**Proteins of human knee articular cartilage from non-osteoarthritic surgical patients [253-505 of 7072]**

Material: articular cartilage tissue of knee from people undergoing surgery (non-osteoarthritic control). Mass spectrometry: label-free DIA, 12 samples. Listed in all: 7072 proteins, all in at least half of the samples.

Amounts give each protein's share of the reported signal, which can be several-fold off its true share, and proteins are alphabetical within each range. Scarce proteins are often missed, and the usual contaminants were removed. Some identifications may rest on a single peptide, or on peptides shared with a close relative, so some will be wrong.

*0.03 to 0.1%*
Symbol	Description
ABHD14B	Putative protein-lysine deacylase ABHD14B
ABI3BP	Target of Nesh-SH3
ACP5	Tartrate-resistant acid phosphatase type 5
ACTG2	Actin, gamma-enteric smooth muscle
ACTN1	Alpha-actinin-1
ACTN4	Alpha-actinin-4
ADH5	Alcohol dehydrogenase class-3
AEBP1	Adipocyte enhancer-binding protein 1
AFM	Afamin
AGT	Angiotensinogen
AHNAK	Neuroblast differentiation-associated protein AHNAK
AK1	Adenylate kinase isoenzyme 1
AKR1C3	Aldo-keto reductase family 1 member C3
ALDH2	Aldehyde dehydrogenase, mitochondrial
ALDH9A1	4-trimethylaminobutyraldehyde dehydrogenase
ALDOA	Fructose-bisphosphate aldolase A
ALPL	Alkaline phosphatase, tissue-nonspecific isozyme
ANGPTL2	Angiopoietin-related protein 2
ANXA4	Annexin A4
APMAP	Adipocyte plasma membrane-associated protein
APOB	Apolipoprotein B-100
ARF1	ADP-ribosylation factor 1
ARF5	ADP-ribosylation factor 5
ARHGDIA	Rho GDP-dissociation inhibitor 1
ARPC4	Actin-related protein 2/3 complex subunit 4
ASS1	Argininosuccinate synthase
ATP5F1C	ATP synthase F(1) complex subunit gamma, mitochondrial
ATP5MJ	ATP synthase F(0) complex subunit j, mitochondrial
B2M	Beta-2-microglobulin
C1QTNF5	Complement C1q tumor necrosis factor-related protein 5
C4B	Complement C4-B
C8A	Complement component C8 alpha chain
CALR	Calreticulin
CAMK2D	Calcium/calmodulin-dependent protein kinase type II subunit delta
CAP1	Adenylyl cyclase-associated protein 1
CAVIN3	Caveolae-associated protein 3
CD200	OX-2 membrane glycoprotein
CD59	CD59 glycoprotein
CFH	Complement factor H
CFL1	Cofilin-1
CIRBP	Cold-inducible RNA-binding protein
CKAP4	Cytoskeleton-associated protein 4
COL14A1	Collagen alpha-1(XIV) chain
COL9A1	Collagen alpha-1(IX) chain
COTL1	Coactosin-like protein
CP	Ceruloplasmin
CPM	Carboxypeptidase M
CRTAC1	Cartilage acidic protein 1
CRYAB	Alpha-crystallin B chain
CS	Citrate synthase, mitochondrial
CTHRC1	Collagen triple helix repeat-containing protein 1
CTNNA2	Catenin alpha-2
CXCL12	Stromal cell-derived factor 1
CYTL1	Cytokine-like protein 1
DAD1	Dolichyl-diphosphooligosaccharide--protein glycosyltransferase subunit DAD1
DPYSL2	Dihydropyrimidinase-related protein 2
DPYSL3	Dihydropyrimidinase-related protein 3
EEF1A1	Elongation factor 1-alpha 1
EEF1G	Elongation factor 1-gamma
EFEMP1	EGF-containing fibulin-like extracellular matrix protein 1
EMP3	Epithelial membrane protein 3
ERBB2	Receptor tyrosine-protein kinase erbB-2
F10	Coagulation factor X
F2	Prothrombin
FABP3	Fatty acid-binding protein, heart
FAU	Ubiquitin-like FUBI-ribosomal protein eS30 fusion protein
FLNA	Filamin-A
GLO1	Lactoylglutathione lyase
GLUD1	Glutamate dehydrogenase 1, mitochondrial
GNAS	Guanine nucleotide-binding protein G(s) subunit alpha isoforms XLas
GNB4	Guanine nucleotide-binding protein subunit beta-4
HADH	Hydroxyacyl-coenzyme A dehydrogenase, mitochondrial
HBG1	Hemoglobin subunit gamma-1
HMGB1	High mobility group protein B1
HNRNPC	Heterogeneous nuclear ribonucleoproteins C1/C2
HNRNPK	Heterogeneous nuclear ribonucleoprotein K
HSP90AA1	Heat shock protein HSP 90-alpha
HSP90B1	Endoplasmin
HSPA1L	Heat shock 70 kDa protein 1-like
HSPA5	Endoplasmic reticulum chaperone BiP
IBSP	Integrin-binding sialoprotein
IER3IP1	Immediate early response 3-interacting protein 1
IGHV2-5	Immunoglobulin heavy variable 2-5
IGHV2-70	Immunoglobulin heavy variable 2-70
IGHV3-15	Immunoglobulin heavy variable 3-15
IGHV3-38-3	Probable non-functional immunoglobulin heavy variable 3-38-3
IGHV3-64	Immunoglobulin heavy variable 3-64
IGHV3-72	Immunoglobulin heavy variable 3-72
IGHV4-30-2	Immunoglobulin heavy variable 4-30-2
IGHV4-34	Immunoglobulin heavy variable 4-34
IGHV5-10-1	Immunoglobulin heavy variable 5-10-1
IGKV1-27	Immunoglobulin kappa variable 1-27
IGKV1-5	Immunoglobulin kappa variable 1-5
IGKV2-28/IGKV2D-28	Immunoglobulin kappa variable 2-28
IGLV3-21	Immunoglobulin lambda variable 3-21
IGLV8-61	Immunoglobulin lambda variable 8-61
ITIH4	Inter-alpha-trypsin inhibitor heavy chain H4
KCTD12	BTB/POZ domain-containing protein KCTD12
LDHAL6B	L-lactate dehydrogenase A-like 6B
LGALS3	Galectin-3
LIPE	Hormone-sensitive lipase
LITAF	Lipopolysaccharide-induced tumor necrosis factor-alpha factor
MAOA	Amine oxidase [flavin-containing] A
MEF2C	Myocyte-specific enhancer factor 2C
MGST1	Microsomal glutathione S-transferase 1
MSN	Moesin
MYH13	Myosin-13
MYH2	Myosin-2
MYH9	Myosin-9
MYL12B/MYL12A	Myosin regulatory light chain 12B
MYO1C	Unconventional myosin-Ic
NCL	Nucleolin
NME1	Nucleoside diphosphate kinase A
NPM1	Nucleophosmin
NQO1	NAD(P)H dehydrogenase [quinone] 1
OLFML3	Olfactomedin-like protein 3
P4HB	Protein disulfide-isomerase
PAK6	Serine/threonine-protein kinase PAK 6
PCOLCE	Procollagen C-endopeptidase enhancer 1
PEF1	Peflin
PGAM1	Phosphoglycerate mutase 1
PGD	6-phosphogluconate dehydrogenase, decarboxylating
PGM1	Phosphoglucomutase-1
PHB1	Prohibitin 1
PHB2	Prohibitin-2
PLG	Plasminogen
PON1	Serum paraoxonase/arylesterase 1
PRDX3	Thioredoxin-dependent peroxide reductase, mitochondrial
PRDX4	Peroxiredoxin-4
PRDX5	Peroxiredoxin-5, mitochondrial
PRDX6	Peroxiredoxin-6
PRG4	Proteoglycan 4
PRXL2A	Peroxiredoxin-like 2A
PSMA4	Proteasome subunit alpha type-4
PTBP1	Polypyrimidine tract-binding protein 1
PTMA	Prothymosin alpha
RAB11B	Ras-related protein Rab-11B
RAB1A	Ras-related protein Rab-1A
RAB1B	Ras-related protein Rab-1B
RAB2A	Ras-related protein Rab-2A
RAB5C	Ras-related protein Rab-5C
RAN	GTP-binding nuclear protein Ran
RANBP1	Ran-specific GTPase-activating protein
RAP1A	Ras-related protein Rap-1A
RARRES2	Retinoic acid receptor responder protein 2
RPL10A	Large ribosomal subunit protein uL1
RPL12	Large ribosomal subunit protein uL11
RPL14	Large ribosomal subunit protein eL14
RPL21	Large ribosomal subunit protein eL21
RPL24	Large ribosomal subunit protein eL24
RPL29	Large ribosomal subunit protein eL29
RPL31	Large ribosomal subunit protein eL31
RPL7	Large ribosomal subunit protein uL30
RPL7A	Large ribosomal subunit protein eL8
RPLP1	Large ribosomal subunit protein P1
RPS11	Small ribosomal subunit protein uS17
RPS14	Small ribosomal subunit protein uS11
RPS18	Small ribosomal subunit protein uS13
RPS28	Small ribosomal subunit protein eS28
RPS3	Small ribosomal subunit protein uS3
RPS4X	Small ribosomal subunit protein eS4, X isoform
RPS8	Small ribosomal subunit protein eS8
RSU1	Ras suppressor protein 1
RTN3	Reticulon-3
S100A1	Protein S100-A1
S100A11	Protein S100-A11
SCIN	Scinderin
SEC61G	Protein transport protein Sec61 subunit gamma
SELENBP1	Methanethiol oxidase
SERPINA4	Kallistatin
SERPINA5	Plasma serine protease inhibitor
SERPIND1	Heparin cofactor 2
SERPINE2	Glia-derived nexin
SLC25A3	Solute carrier family 25 member 3
SLC44A2	Choline transporter-like protein 2
SOD1	Superoxide dismutase [Cu-Zn]
SOD2	Superoxide dismutase [Mn], mitochondrial
SPP2	Secreted phosphoprotein 24
SUMO1	Small ubiquitin-related modifier 1
TAGLN	Transgelin
TALDO1	Transaldolase
THBS4	Thrombospondin-4
TLN1	Talin-1
TMED10	Transmembrane emp24 domain-containing protein 10
TNNC2	Troponin C, skeletal muscle
TNXB	Tenascin-X
TPM3	Tropomyosin alpha-3 chain
TPM4	Tropomyosin alpha-4 chain
TPP1	Tripeptidyl-peptidase 1
TPPP3	Tubulin polymerization-promoting protein family member 3
TPT1	Translationally-controlled tumor protein
TRIM23	E3 ubiquitin-protein ligase TRIM23
TSPO	Translocator protein
TUBA4A	Tubulin alpha-4A chain
TUBB2B	Tubulin beta-2B chain
TUBB3	Tubulin beta-3 chain
TUBB6	Tubulin beta-6 chain
UBA1	Ubiquitin-like modifier-activating enzyme 1
UBE2I	SUMO-conjugating enzyme UBC9
UBE2L3	Ubiquitin-conjugating enzyme E2 L3
UQCRC2	Cytochrome b-c1 complex subunit 2, mitochondrial
UQCRQ	Cytochrome b-c1 complex subunit 8
VCL	Vinculin
VDAC2	Non-selective voltage-gated ion channel VDAC2
WDR1	WD repeat-containing protein 1
YWHAE	14-3-3 protein epsilon
YWHAZ	14-3-3 protein zeta/delta

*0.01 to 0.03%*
Gene	Protein name
AKR1B1	Aldo-keto reductase family 1 member B1
ATP5MG	ATP synthase F(0) complex subunit g, mitochondrial
CD44	CD44 antigen
CDH1	Cadherin-1
COL9A2	Collagen alpha-2(IX) chain
COX7A2	Cytochrome c oxidase subunit 7A2, mitochondrial
DDX39B	Spliceosome RNA helicase DDX39B
ECM2	Extracellular matrix protein 2
EEF2	Elongation factor 2
FLNB	Filamin-B
GANAB	Neutral alpha-glucosidase AB
GGT5	Glutathione hydrolase 5 proenzyme
HARS1	Histidine--tRNA ligase, cytoplasmic
HLA-B	HLA class I histocompatibility antigen, B alpha chain
HSPB1	Heat shock protein beta-1
IGF1	Insulin-like growth factor 1
IGKV2-24/IGKV2D-24	Immunoglobulin kappa variable 2-24
IGKV6D-21	Immunoglobulin kappa variable 6D-21
IGLV1-40	Immunoglobulin lambda variable 1-40
ITGA1	Integrin alpha-1
ITGB1	Integrin beta-1
ITIH6	Inter-alpha-trypsin inhibitor heavy chain H6
LASP1	LIM and SH3 domain protein 1
LMNB2	Lamin-B2
LXN	Latexin
MT-CO2	Cytochrome c oxidase subunit 2
MYH1	Myosin-1
NT5E	5'-nucleotidase
PDIA6	Protein disulfide-isomerase A6
PHOSPHO1	Phosphoethanolamine/phosphocholine phosphatase
PSMA6	Proteasome subunit alpha type-6
PSMA7	Proteasome subunit alpha type-7
PYGL	Glycogen phosphorylase, liver form
RAB24	Ras-related protein Rab-24
RAB7A	Ras-related protein Rab-7a
RPL17	Large ribosomal subunit protein uL22
RPS10	Small ribosomal subunit protein eS10
RPS19	Small ribosomal subunit protein eS19
RPS20	Small ribosomal subunit protein uS10
RPS5	Small ribosomal subunit protein uS7
SERPINF2	Alpha-2-antiplasmin
SPTAN1	Spectrin alpha chain, non-erythrocytic 1
TAGLN2	Transgelin-2
THBS3	Thrombospondin-3
TPM2	Tropomyosin beta chain
TUBB2A	Tubulin beta-2A chain